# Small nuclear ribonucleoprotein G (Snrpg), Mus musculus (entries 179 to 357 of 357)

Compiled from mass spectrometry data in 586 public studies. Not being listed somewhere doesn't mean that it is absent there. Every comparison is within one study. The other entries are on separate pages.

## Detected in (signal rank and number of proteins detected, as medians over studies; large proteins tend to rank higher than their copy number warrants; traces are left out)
- Th17 cells [rank 1700 of 4600 (2 studies, 980 to 2400)]
- Hoxb8-FL cells [rank 1300 of 2600 (1 study)]
- cardiomyocytes [rank 1900 of 5800 (2 studies, 1000 to 2800)]
- peripheral nerve [rank 1400 of 2900 (1 study)]
- colon crypt stem cells [rank 1000 of 1600 (1 study)]
- CT26 cells [rank 1200 of 2100 (1 study)]
- skin fibroblasts [rank 1900 of 5400 (1 study)]
- granulosa cells [rank 1500 of 3200 (1 study)]
- colon enterocytes [rank 1000 of 1500 (1 study)]
- Paneth cells (Mus musculus with Salmonella enterica) [rank 1800 of 4600 (1 study)]
- cecum [rank 1700 of 4200 (1 study)]
- NCU10K cells [rank 1600 of 3600 (1 study)]
- left ventricle [rank 1800 of 4800 (5 studies, 1300 to 2900)]
- MutuDC cells [rank 2100 of 6400 (1 study)]
- peritoneal mast cells [rank 1800 of 4700 (1 study)]
- nucleus accumbens [rank 2000 of 5400 (1 study)]
- glomerular endothelial cells [rank 1700 of 4000 (1 study)]
- soleus muscle [rank 1900 of 4800 (3 studies, 1100 to 2600)]
- heart [rank 1900 of 4700 (20 studies, middle half 1600 to 2500)]
- splenic CD4+ T cells [rank 1100 of 1700 (1 study)]
- muscle satellite cells [rank 1400 of 2700 (1 study)]
- spinal cord stem cell cultures [rank 1900 of 4900 (1 study)]
- hippocampus [rank 1800 of 4400 (25 studies, middle half 1600 to 2400)]
- calvaria [rank 1900 of 4600 (1 study)]
- brain [rank 2100 of 5900 (28 studies, middle half 1400 to 2600)]
- prostate [rank 1600 of 3100 (2 studies, 1100 to 2000)]
- BMA3.1A7 cells [rank 2100 of 5500 (1 study)]
- full-grown oocytes [rank 1700 of 3800 (2 studies, 1200 to 2200)]
- lung neutrophils [rank 1800 of 4000 (2 studies, 910 to 2700)]
- right atrium [rank 2100 of 5500 (2 studies, 1600 to 2600)]
- lymph node T cells [rank 2400 of 7000 (1 study)]
- 3T3-L1 adipocytes [rank 1600 of 3000 (1 study)]
- Pfa1 cells [rank 1900 of 4100 (1 study)]
- skeletal muscle [rank 1900 of 4200 (6 studies, 780 to 2400)]
- Th2 cells [rank 2500 of 7200 (2 studies, 360 to 4700)]
- cerebral cortex [rank 2400 of 6300 (9 studies, middle half 1700 to 2800)]
- adipose tissue [rank 2400 of 6500 (1 study)]
- saliva [rank 1600 of 2700 (1 study)]
- motor cortex [rank 1400 of 2100 (1 study)]
- superior mesenteric artery [rank 1600 of 2400 (1 study)]
- podocytes [rank 1900 of 3500 (1 study)]
- colon epithelium (Mus musculus with Citrobacter rodentium) [rank 2600 of 6300 (1 study)]
- thoracic aorta [rank 2900 of 7900 (1 study)]
- primary hepatocytes [rank 2300 of 4900 (2 studies, 1500 to 3100)]
- mesangial cells [rank 1900 of 3500 (1 study)]
- E0771 cells [rank 2500 of 6000 (1 study)]
- glomeruli [rank 3300 of 9700 (1 study)]
- B16-F10 cells [rank 2900 of 7400 (1 study)]
- heart left ventricle [rank 2000 of 3500 (2 studies, 1600 to 2400)]
- blood plasma [rank 1700 of 2400 (1 study)]
- lineage-negative bone marrow cells [rank 2200 of 4000 (1 study)]
- left atrium [rank 2500 of 5300 (2 studies, 2000 to 3000)]
- thalamus [rank 3400 of 8800 (1 study)]
- quadriceps muscle [rank 2300 of 4200 (2 studies, 1000 to 3600)]
- NSC-34 cells [rank 2900 of 6300 (1 study)]
- alveolar type 2 cells [rank 2200 of 3700 (1 study)]
- lung fibroblasts [rank 3100 of 7100 (1 study)]
- LLC cells [rank 2700 of 5500 (1 study)]
- sperm [rank 2600 of 4700 (2 studies, 2500 to 2600)]
- forebrain excitatory neurons [rank 2500 of 4700 (1 study)]
- N9 microglia [rank 3000 of 6300 (1 study)]
- alveolar macrophages [rank 2400 of 4000 (1 study)]
- T-cell blasts [rank 2400 of 4100 (1 study)]
- spinal cord neural stem cells [rank 2800 of 5400 (1 study)]
- blood basophils [rank 2300 of 3700 (1 study)]
- gastric epithelial cells [rank 2500 of 4400 (1 study)]
- muscle [rank 2300 of 3500 (1 study)]
- induced regulatory T cells [rank 2400 of 3800 (1 study)]
- cortex [rank 2600 of 4200 (1 study)]
- gastrocnemius muscle [rank 2700 of 4700 (2 studies, 2000 to 3400)]
- striatum [rank 3400 of 6700 (4 studies, 1700 to 5200)]
- B16 cells [rank 3100 of 5600 (1 study)]
- corpus callosum [rank 3000 of 5100 (2 studies, 2800 to 3100)]
- liver endothelial cells [rank 2800 of 4100 (1 study)]
- cortical neurons (Mus musculus with West Nile virus) [rank 3100 of 4800 (1 study)]
- brainstem [rank 3200 of 5000 (2 studies, 2200 to 4200)]
- prefrontal cortex [rank 3600 of 6300 (2 studies, 3100 to 4100)]
- hippocampal graft (Homo sapiens with Mus musculus) [rank 4000 of 7600 (1 study)]
- diaphragm [rank 3600 of 6100 (1 study)]
- tenocytes [rank 3800 of 6200 (1 study)]
- cortical astrocytes [rank 3900 of 6500 (1 study)]
- embryo head [rank 4400 of 7400 (1 study)]
- forebrain [rank 4800 of 7600 (1 study)]
- liver sinusoidal endothelial cells [rank 4500 of 6500 (1 study)]

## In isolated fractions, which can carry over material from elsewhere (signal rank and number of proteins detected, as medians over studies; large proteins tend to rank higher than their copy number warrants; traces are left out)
- liver, pericentric heterochromatin [rank 42 of 2100 (1 study)]
- brain, pericentric heterochromatin [rank 55 of 2800 (1 study)]
- liver, nucleus [rank 72 of 2800 (1 study)]
- brain, nucleus [rank 82 of 3100 (1 study)]
- kidney, nuclear extract [rank 150 of 7200 (1 study)]
- liver, nuclear extract [rank 160 of 6500 (1 study)]
- small intestinal epithelial cells, membranes [rank 260 of 6400 (1 study)]
- bone marrow, cytoplasm [rank 300 of 7300 (1 study)]
- pachytene/diplotene/diakinesis spermatocytes, chromatin [rank 170 of 2000 (1 study)]
- lung, nuclear extract [rank 340 of 7400 (1 study)]
- embryonic stem cells, acid-extracted histones [rank 140 of 1200 (1 study)]
- mesothelial cells, membranes [rank 320 of 6000 (1 study)]
- gonadal white adipocytes, culture medium [rank 350 of 6900 (1 study)]
- bone marrow, membranes [rank 420 of 8500 (1 study)]
- Neuro-2a cells, insoluble fraction [rank 130 of 800 (1 study)]
- cancer-associated fibroblasts, culture medium [rank 270 of 3400 (1 study)]
- Engelbreth-Holm-Swarm sarcoma, extracellular matrix [rank 190 of 1600 (1 study)]
- cortical neuron soma, soma [rank 470 of 5800 (1 study)]
- C2C12 cells, nucleus [rank 490 of 5800 (1 study)]
- iKras PDAC cells, RNA-bound proteins (OOPS interface) [rank 310 of 2200 (1 study)]
- stem cells, chromatin [rank 460 of 4300 (1 study)]
- embryonic stem cells, nuclear extract [rank 400 of 3200 (2 studies, 280 to 520)]
- small intestinal epithelial cells, cytosol [rank 500 of 4900 (1 study)]
- embryonic fibroblasts, chromatin gradient fraction 2 [rank 340 of 1900 (1 study)]
- pluripotent stem cells, chromatin [rank 630 of 5600 (1 study)]
- hepatic stellate cells, membranes [rank 530 of 3900 (1 study)]
- brain microvessels, microvascular fragments [rank 850 of 9100 (1 study)]
- mesothelial cells, cytosol [rank 580 of 4200 (1 study)]
- forebrain excitatory neurons, nucleus [rank 420 of 2100 (1 study)]
- embryonic stem cells, chromatin [rank 660 of 4900 (2 studies, 460 to 850)]
- embryonic stem cells, nucleus [rank 700 of 5400 (2 studies, 450 to 950)]
- Neuro-2a cells, soluble fraction [rank 350 of 1300 (1 study)]
- bone marrow neutrophils, neutrophil extracellular traps [rank 680 of 4600 (1 study)]
- J774 macrophages, light membranes [rank 710 of 3100 (1 study)]
- bone marrow neutrophils, neutrophil extracellular traps (Mus musculus with SFTS virus) [rank 860 of 4200 (1 study)]
- liver, membranes [rank 940 of 3500 (1 study)]
- pancreas, soluble fraction [rank 1000 of 4000 (1 study)]
- cerebral cortex, cytosol [rank 1900 of 8200 (1 study)]
- hippocampus, cytosol [rank 1900 of 7800 (1 study)]
- C2C12 cells, cytoplasm [rank 2000 of 6900 (1 study)]

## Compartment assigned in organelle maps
- nucleus, non-chromatin [E14TG2a cells]

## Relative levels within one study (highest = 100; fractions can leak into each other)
- blastocyst 100, morula 75, MII oocytes 55, 8-cell embryo 53, down to late 2-cell embryo 45
- microglia 100, BV-2 cells 37, cultured microglia 22
- spleen 100, bone marrow 99, large intestine 76, stomach 60, down to small intestine 14
- fractions of 4T1 cells: large extracellular vesicles 100, 2800 g pellet 98, small extracellular vesicles 76, blebbisomes 30, down to motile vesicles 19

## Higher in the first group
- trametinib plus nintedanib (3 days) vs untreated — secreted proteins in concentrated culture supernatant of mouse 9091 pancreatic cancer cells — 2-fold (n=3)
- trametinib plus nintedanib (7 days) vs untreated — secreted proteins in concentrated culture supernatant of mouse 9091 pancreatic cancer cells — 1.9-fold (n=3)
- anti-CD40 (40 h) vs naive — B cells purified from lymph nodes of adult C57BL/6 mice — 1.8-fold (n=3)
- anti-CD40 + IL-4 (40 h) vs naive — B cells purified from lymph nodes of adult C57BL/6 mice — 2.4-fold (n=3)
- anti-IgM (40 h) vs naive — B cells purified from lymph nodes of adult C57BL/6 mice — 1.6-fold (n=3)
- anti-IgM + anti-CD40 (40 h) vs naive — B cells purified from lymph nodes of adult C57BL/6 mice — 1.6-fold (n=3); this study has 2 more such comparisons
- blastocyst vs full-grown oocyte — blastocysts from C57BL/6J female x PWK/PhJ male mice, cultured in vitro from 8-cell embryos vs full-grown oocytes of C57BL/6J female mice — 6.8-fold (n=2)
- transfected Kdo2-lipid A (1 ng/mL, 24 h) vs untreated — immortalized bone-marrow-derived macrophages from mice — 1.6-fold (n=3)
- unilateral ureteral obstruction vs sham operation — kidney of adult mice — 2.6-fold (n=5)
- K6W-Ub transgenic vs wild type, at postnatal day 1 — whole lenses of postnatal day 1 C57BL/6J mice — 1.8-fold (n=3)
- valinomycin vs vehicle — mouse NIH-3T3 fibroblasts — 2.3-fold (n=3)
- 24 h 2D culture of primary hepatocytes vs whole liver — primary hepatocytes isolated from liver of adult male C57BL/6NTac mice and 2D-cultured vs liver of adult male C57BL/6NTac mice — 1.8-fold (n=8)
- Pkp2 conditional knockout vs control — right ventricle of mice — 1.6-fold (n=5)
- early pachytene vs zygotene spermatocytes — sorted male germ cells from mouse testis — 1.5-fold (n=3)
- early diplotene vs late pachytene spermatocytes — sorted male germ cells from mouse testis — 1.7-fold (n=3)
- smooth muscle-specific LRP1 knockout vs wild type — superior mesenteric artery of 14-week-old mice — 2.1-fold (n=4)

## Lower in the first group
- Myc knockout vs control — splenic follicular B cells from mice, sorted and activated in culture with anti-IgM and IL-4 for 24 h — 2.2-fold (n=3)
- LPS + IL-4 stimulation vs naive — primary B cells from mouse lymph nodes, activated in culture — 2.5-fold (n=3)
- Psme3 siRNA vs control luciferase siRNA — mouse C2C12 myoblast cells — 1.5-fold (n=2)
- 4 weeks vs 1 week of age — kidney of C57BL/6J mice — 1.6-fold (n=10)
- postnatal day 1 vs embryonic day 15.5, wild type — whole lenses of postnatal day 1 C57BL/6J mice vs whole lenses of embryonic day 15.5 C57BL/6J mice — 1.5-fold (n=3)
- postnatal day 30 vs postnatal day 1, wild type — whole lenses of postnatal day 30 C57BL/6J mice vs whole lenses of postnatal day 1 C57BL/6J mice — 1.4-fold (n=3)
- IgE and IL-33 vs untreated — cultured primary mouse mast cells — 1.6-fold (n=4)
- P0 vs E17 — neocortex lysate of CD-1 mice — 2-fold (n=3)
- postnatal day 5 vs day 2 — oocytes isolated from mouse ovaries — 2-fold (n=6)
- old (20 months) vs young (3 months) — right ventricle of male C57BL/6J mice — 1.9-fold (n=5)

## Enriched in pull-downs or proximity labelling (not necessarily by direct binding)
- UV cross-linked vs non-cross-linked, wild type — RNA-bound peptides from brain cells of 12-week-old wild-type and R6/2 Huntington's disease model mice — 11-fold (n=5)
- NET RNA probe pull-down vs FLUC RNA probe pull-down — lysates of differentiated mouse CAD cells — 6.8-fold (n=4)
- TRAK RNA probe pull-down vs FLUC RNA probe pull-down — lysates of differentiated mouse CAD cells — 6.8-fold (n=4)
- FUS pull-down vs control pull-down — affinity pull-downs from cultured mouse cells — 17-fold (n=4)
- TET1 pull-down from wild-type cells vs Tet1 knockout cells — anti-TET1 ChIP-MS pull-downs from mouse embryonic stem cells grown in serum plus LIF — quantified only in wild type (n=3)
- EED pull-down vs control IgG — co-immunoprecipitations from wild-type mouse embryonic stem cells — 2.3-fold (n=3)
- TRF2 ChIP vs IgG ChIP — ChIP pull-downs of crosslinked chromatin from mouse liver — quantified only in TRF2 ChIP (n=4)
- TRAK RNA probe pull-down vs FLUC RNA probe pull-down — lysates of differentiated mouse Neuro-2a cells — 7.7-fold (n=4)
- 5' cap ssRNA vs 5' hydroxyl ssRNA — nucleic acid affinity pull-downs from lysates of mouse RAW 264.7 macrophages — 95-fold (n=4)
- 5' cap0 ssRNA vs 5' hydroxyl ssRNA — nucleic acid affinity pull-downs from lysates of mouse RAW 264.7 macrophages — 260-fold (n=4)
- 5' cap1 ssRNA vs 5' hydroxyl ssRNA — nucleic acid affinity pull-downs from lysates of mouse RAW 264.7 macrophages — 290-fold (n=4)
- 5' cap0 dsRNA vs 5' hydroxyl dsRNA — nucleic acid affinity pull-downs from lysates of mouse RAW 264.7 macrophages — 15-fold (n=4)
- p3xFlag-HMGB1 pull-down vs non-tagged HMGB1 control, both LPS-treated — anti-FLAG pull-downs from culture supernatant of mouse SIM-A9 microglial cells with doxycycline-induced HMGB1 expression — 2.4-fold (n=3)

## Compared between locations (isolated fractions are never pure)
- MoVes vs small EVs — extracellular vesicles from mouse 4T1 breast cancer cells — 3.5-fold lower (n=3)
- MoVes vs large EVs — extracellular vesicles from mouse 4T1 breast cancer cells — 6-fold lower (n=3)
- brain capillary fraction vs whole brain lysate — Mus musculus — 2.7-fold higher (n=4)
- isolated brain endothelial cells vs full brain tissue — Mus musculus — 7-fold higher (n=4)
- dentate gyrus granule cells vs CA pyramidal cells — Mus musculus — 2.6-fold higher (n=2)
- heart vs skeletal muscle — Mus musculus — 1.8-fold higher (n=4)
- lung vs liver, ZT7 — Mus musculus nuclear extract — 2.6-fold lower (n=3)
- pDC vs cDC1 — Mus musculus — 1.9-fold lower (n=4)
- outer nuclear layer vs photoreceptor segments, in control mice — Mus musculus — 3.9-fold higher (n=6)
- telencephalon vs cerebellum — Mus musculus — 2.1-fold higher (n=4)
- thymus vs spleen — Mus musculus — quantified only in spleen (n=3)